**Toxoplasma gondii Uncharacterized protein (TGGT1_259880)**

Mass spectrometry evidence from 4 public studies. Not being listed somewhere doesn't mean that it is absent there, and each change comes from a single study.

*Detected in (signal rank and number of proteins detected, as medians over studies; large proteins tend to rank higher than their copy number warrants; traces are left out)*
tachyzoites; rank 1000 of 4400 (3 studies, 990 to 1000)
cultured cells; rank 1100 of 2600 (1 study)

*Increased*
iron depletion (deferoxamine) vs control, in Toxoplasma gondii GT1 tachyzoites purified from infected human foreskin fibroblast cultures: 1.7x (n=3)